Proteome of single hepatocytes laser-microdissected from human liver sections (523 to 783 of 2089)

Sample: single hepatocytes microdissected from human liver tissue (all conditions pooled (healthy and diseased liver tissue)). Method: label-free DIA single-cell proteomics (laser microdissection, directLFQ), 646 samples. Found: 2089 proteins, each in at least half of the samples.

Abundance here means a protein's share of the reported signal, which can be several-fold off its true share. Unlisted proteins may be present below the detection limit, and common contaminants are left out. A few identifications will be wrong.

rank,gene,abundance (%),found in
523,SFPQ,0.034,576/646
524,HSD17B12,0.034,636/646
525,MDH1,0.034,634/646
526,COPB1,0.034,624/646
527,NDUFS1,0.034,640/646
528,PCYT2,0.034,633/646
529,LGALS4,0.034,567/646
530,CRAT,0.034,636/646
531,FN1,0.033,639/646
532,STARD10,0.033,619/646
533,CAP1,0.033,640/646
534,CHDH,0.033,626/646
535,TOLLIP,0.033,581/646
536,RPL11,0.033,641/646
537,HAAO,0.033,637/646
538,ANP32A,0.033,586/646
539,LDHD,0.033,617/646
540,LSS,0.033,632/646
541,APEH,0.033,634/646
542,STOML2,0.033,625/646
543,GPI,0.033,643/646
544,ASGR1,0.033,624/646
545,ARPC4,0.033,645/646
546,RPS7,0.032,639/646
547,RBP4,0.032,586/646
548,ERGIC1,0.032,635/646
549,ACACB,0.032,636/646
550,GLYCTK,0.032,625/646
551,PNPO,0.032,627/646
552,AARS1,0.032,639/646
553,STT3A,0.032,629/646
554,SLC25A4,0.031,627/646
555,HNRNPA3,0.031,551/646
556,CALD1,0.031,636/646
557,CCT6A,0.031,641/646
558,GPT,0.031,629/646
559,ALDH1L2,0.031,444/646
560,S100A9,0.031,618/646
561,UQCRB,0.031,633/646
562,APOB,0.031,638/646
563,TIMM8A,0.031,634/646
564,CA2,0.03,642/646
565,RAB14,0.03,636/646
566,ECHDC1,0.03,636/646
567,SQOR,0.03,641/646
568,GLYATL1,0.03,631/646
569,RPL17,0.03,608/646
570,AASS,0.03,618/646
571,C4A,0.03,643/646
572,ESYT1,0.03,603/646
573,GALT,0.03,612/646
574,DBT,0.029,640/646
575,MBL2,0.029,627/646
576,ATP5ME,0.029,618/646
577,ANXA2,0.029,639/646
578,VDAC3,0.029,642/646
579,EIF4A1,0.029,643/646
580,LRPPRC,0.029,644/646
581,ACSS3,0.029,631/646
582,PGAM1,0.029,568/646
583,AMDHD1,0.029,600/646
584,MLYCD,0.029,619/646
585,LMNB1,0.029,590/646
586,ARF4,0.029,634/646
587,ERG28,0.029,613/646
588,AHNAK,0.029,642/646
589,STEAP3,0.029,619/646
590,FBP1,0.029,613/646
591,CPT1A,0.029,631/646
592,IAH1,0.028,641/646
593,FBL,0.028,546/646
594,PRKAA1,0.028,634/646
595,MCCC1,0.028,631/646
596,GSTT1,0.028,582/646
597,PSME2,0.028,635/646
598,CCT8,0.028,645/646
599,RPL38,0.028,630/646
600,DLAT,0.028,617/646
601,CCT5,0.028,640/646
602,UGGT1,0.028,645/646
603,RDX,0.027,617/646
604,AFG3L2,0.027,636/646
605,PSMD13,0.027,603/646
606,TTN,0.027,602/646
607,VDAC2,0.027,642/646
608,MTDH,0.027,615/646
609,PSMD11,0.027,638/646
610,RPN2,0.027,635/646
611,RCN1,0.027,639/646
612,CCS,0.027,621/646
613,SLC25A10,0.027,618/646
614,HDGF,0.027,589/646
615,UBA1,0.027,638/646
616,AKR1C2,0.027,631/646
617,HNMT,0.027,628/646
618,PSMA5,0.027,641/646
619,PSMB6,0.026,638/646
620,ACSM2A,0.026,499/646
621,CARS1,0.026,556/646
622,HSD17B2,0.026,612/646
623,ACTR1A,0.026,551/646
624,DHRS7,0.026,636/646
625,NUCB1,0.026,638/646
626,AP2S1,0.026,617/646
627,TTC38,0.026,626/646
628,PARK7,0.026,602/646
629,CLYBL,0.026,627/646
630,OPLAH,0.026,613/646
631,STT3B,0.026,567/646
632,CAPZA1,0.026,635/646
633,ACTR3,0.026,611/646
634,PGLS,0.026,624/646
635,CYP51A1,0.026,606/646
636,DDX23,0.026,491/646
637,DNPEP,0.026,631/646
638,PSMA2,0.026,627/646
639,EML4,0.025,638/646
640,ABCB4,0.025,490/646
641,PSMC1,0.025,638/646
642,XDH,0.025,626/646
643,ATP2A2,0.025,638/646
644,CNP,0.025,602/646
645,CAND1,0.025,645/646
646,SLC25A20,0.025,625/646
647,GCLC,0.025,622/646
648,IGHG2,0.025,559/646
649,AP2M1,0.025,584/646
650,DERL1,0.025,613/646
651,VAPB,0.025,631/646
652,SLC37A4,0.025,597/646
653,PPA1,0.025,613/646
654,BBOX1,0.025,532/646
655,DDB1,0.025,617/646
656,DNAH17,0.024,362/646
657,SRP68,0.024,561/646
658,TGFBI,0.024,564/646
659,STOM,0.024,609/646
660,SLIRP,0.024,622/646
661,ENTPD5,0.024,633/646
662,TLN1,0.024,627/646
663,ATP1B1,0.024,626/646
664,MAT2B,0.024,638/646
665,SRSF1,0.024,566/646
666,FECH,0.024,585/646
667,PSMB2,0.024,629/646
668,VTN,0.024,582/646
669,CBS,0.024,626/646
670,USO1,0.024,638/646
671,DSP,0.024,646/646
672,RNPEP,0.024,633/646
673,EIF4H,0.024,640/646
674,PA2G4,0.024,628/646
675,ILF3,0.024,556/646
676,PCK1,0.023,614/646
677,ARSL,0.023,629/646
678,GATD3,0.023,612/646
679,DHX9,0.023,559/646
680,HDHD3,0.023,623/646
681,CYP4F3,0.023,604/646
682,CYC1,0.023,593/646
683,KHSRP,0.023,564/646
684,TXNRD2,0.023,617/646
685,NIT1,0.023,626/646
686,POLDIP2,0.023,616/646
687,PDHA1,0.023,606/646
688,ARCN1,0.023,630/646
689,SSB,0.023,545/646
690,HP1BP3,0.023,568/646
691,CHCHD3,0.023,637/646
692,CYP2C8,0.022,598/646
693,HNRNPF,0.022,406/646
694,COL3A1,0.022,548/646
695,EIF4G1,0.022,623/646
696,RPS15A,0.022,626/646
697,TOMM70,0.022,626/646
698,RPL3,0.022,623/646
699,YBX1,0.022,613/646
700,PSMD14,0.022,612/646
701,PTBP1,0.022,610/646
702,EPS8L2,0.022,615/646
703,ELAVL1,0.022,594/646
704,RPS12,0.022,611/646
705,PSMB7,0.022,622/646
706,HNRNPDL,0.022,562/646
707,PPP2CB/PPP2CA,0.022,633/646
708,KHDRBS1,0.022,523/646
709,CC2D1A,0.022,568/646
710,CAPN1,0.022,641/646
711,RARS1,0.022,643/646
712,CKAP4,0.022,638/646
713,CCT7,0.022,639/646
714,UQCRC2,0.022,632/646
715,SEC11A,0.022,621/646
716,DAD1,0.022,614/646
717,KIF5B,0.022,566/646
718,COQ9,0.021,608/646
719,PSMA6,0.021,636/646
720,SNRPD2,0.021,568/646
721,GSR,0.021,634/646
722,HNRNPL,0.021,502/646
723,ACSM5,0.021,625/646
724,NAPA,0.021,615/646
725,IBA57,0.021,499/646
726,H2BC11/H2BC17/H2BC3/…,0.021,525/646
727,ARF6,0.021,591/646
728,MAT2A,0.021,611/646
729,ACP1,0.021,622/646
730,MYH14,0.021,633/646
731,RAB33B,0.021,538/646
732,CCT4,0.021,638/646
733,DDRGK1,0.021,584/646
734,MPST,0.021,611/646
735,COPB2,0.021,624/646
736,FKBP3,0.021,628/646
737,NSDHL,0.021,614/646
738,DARS1,0.021,636/646
739,DYNC1H1,0.021,636/646
740,PCYOX1,0.021,615/646
741,MYO1B,0.021,639/646
742,HLA-A,0.021,601/646
743,TPM1,0.02,621/646
744,ATP5MK,0.02,615/646
745,OCIAD1,0.02,609/646
746,IMMT,0.02,625/646
747,PRKAG1,0.02,631/646
748,SET,0.02,548/646
749,RPS20,0.02,612/646
750,GSTZ1,0.02,538/646
751,APCS,0.02,641/646
752,DIABLO,0.02,603/646
753,DUSP3,0.02,634/646
754,PFKL,0.02,630/646
755,LANCL1,0.02,561/646
756,BTN3A1,0.02,644/646
757,SF1,0.02,479/646
758,RPS23,0.02,622/646
759,AUH,0.02,596/646
760,APEX1,0.02,569/646
761,NHERF1,0.02,620/646
762,RPL28,0.02,611/646
763,SEC61A1,0.02,601/646
764,EIF2S2,0.02,616/646
765,NDUFB4,0.02,624/646
766,MVK,0.02,621/646
767,PSMC2,0.02,634/646
768,COASY,0.02,613/646
769,CCT2,0.02,638/646
770,ARPC2,0.019,603/646
771,GPR37,0.019,575/646
772,RAB11B,0.019,630/646
773,PLS3,0.019,639/646
774,CLU,0.019,641/646
775,CTNNA1,0.019,623/646
776,RAD23B,0.019,624/646
777,LTF,0.019,490/646
778,USP14,0.019,606/646
779,SEC23A,0.019,606/646
780,PTMS,0.019,461/646
781,SNU13,0.019,535/646
782,NDUFA13,0.019,606/646
783,MGST3,0.019,609/646